Metabolites identified by spectral library matching in Fuzhuan brick tea during solid-state fermentation with Eurotium cristatum

Fuzhuan brick tea is a dark tea from Hunan, China, made from Camellia sinensis leaves. It is compressed into bricks and fermented in the solid state, during which the fungus Eurotium cristatum (the 'golden flower') grows through the tea. Samples were taken over the first days of fermentation under several starting moisture levels and temperatures. Compounds were named by matching their fragment spectra against public libraries.

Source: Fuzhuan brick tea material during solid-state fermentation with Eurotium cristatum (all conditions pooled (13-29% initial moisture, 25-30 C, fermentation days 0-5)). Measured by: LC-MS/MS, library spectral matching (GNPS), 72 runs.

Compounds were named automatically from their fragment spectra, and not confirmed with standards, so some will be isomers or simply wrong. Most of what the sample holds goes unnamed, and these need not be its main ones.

name	runs_found_in
Gallic acid	22/72
Guanine	13/72
Quinic acid	11/72
Aspartic acid	10/72
Loliolide	6/72
Epicatechin	5/72

Gallic acid and epicatechin belong to the phenolic and catechin chemistry typical of tea leaves, and quinic acid is the building block of the chlorogenic acids common in tea. Loliolide is a monoterpenoid lactone that forms when carotenoids break down, and it is a known tea constituent. Library matching picks up only a small share of the metabolites present, so many major tea compounds, such as caffeine, may not appear in this list.